== Rattus norvegicus Slc2a13 – Proton myo-inositol cotransporter ==

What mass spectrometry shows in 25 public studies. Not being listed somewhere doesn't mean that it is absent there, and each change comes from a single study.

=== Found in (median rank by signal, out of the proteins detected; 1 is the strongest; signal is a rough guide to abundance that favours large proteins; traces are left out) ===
  nucleus accumbens	rank 940 of 5900 (2 studies, 930 to 950)
  glomerulus	rank 1200 of 6200 (1 study)
  medial prefrontal cortex	rank 1900 of 4500 (1 study)
  neurointermediate lobe of pituitary	rank 2500 of 7400 (2 studies)
  hippocampus	rank 2200 of 4800 (7 studies, 1700 to 2900)
  spinal cord	rank 2800 of 6200 (3 studies, 2400 to 4100)
  kidney tubules	rank 2800 of 5900 (1 study)
  neocortex	rank 2100 of 3300 (1 study)
  brain	rank 2900 of 5700 (2 studies, 1900 to 3900)
  frontal cortex	rank 2700 of 4800 (1 study)
  medial amygdala	rank 2700 of 4500 (1 study)
  lateral septum	rank 2500 of 3800 (1 study)
  bone marrow mesenchymal stromal cells	rank 3600 of 7300 (1 study)

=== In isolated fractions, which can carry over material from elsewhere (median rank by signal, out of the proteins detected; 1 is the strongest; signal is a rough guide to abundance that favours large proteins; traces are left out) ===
  cortical neurons, cell surface	rank 110 of 830 (1 study)
  brain, synaptic vesicles	rank 740 of 3200 (1 study)

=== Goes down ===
  membrane-enriched fraction of rat L6 myoblast cell line differentiated into myotubes; 3 days of differentiation vs undifferentiated myoblasts: 1.4-fold (n=3)
  membrane-enriched fraction of rat L6 myoblast cell line differentiated into myotubes; 7-day myotubes vs undifferentiated myoblasts: 1.9-fold (n=3)

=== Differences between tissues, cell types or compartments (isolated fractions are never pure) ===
  Rattus norvegicus brain; synaptic vesicle fraction vs synaptosome fraction: 4.6-fold higher (n=3)

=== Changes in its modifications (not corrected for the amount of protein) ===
  S44 and/or S47 phosphorylation (Q921A2): differentiated rat L6 myotubes; berberine vs untreated: 2.4-fold higher (n=4)
  S44 and/or S47 phosphorylation (Q921A2): differentiated rat L6 myotubes; DNP vs untreated: 4.5-fold higher (n=4)
  S44 and/or S47 phosphorylation (Q921A2): differentiated rat L6 myotubes; aripiprazole vs untreated: 4.7-fold higher (n=4)
  S44 and/or S47 phosphorylation (Q921A2): differentiated rat L6 myotubes; AICAR and A-769662 vs untreated: 2.4-fold higher (n=3)
  S624 phosphorylation (Q921A2): differentiated rat L6 myotubes; DNP vs untreated: 3.9-fold higher (n=4)
  S624 phosphorylation (Q921A2): differentiated rat L6 myotubes; aripiprazole vs untreated: 2-fold higher (n=4)
  S624 phosphorylation (Q921A2): differentiated rat L6 myotubes; hyperosmotic stress vs untreated: 2.3-fold lower (n=3)
  S634 phosphorylation (Q921A2): differentiated rat L6 myotubes; DNP vs untreated: 3.9-fold higher (n=4)
  S634 phosphorylation (Q921A2): differentiated rat L6 myotubes; hyperosmotic stress vs untreated: 2-fold lower (n=3)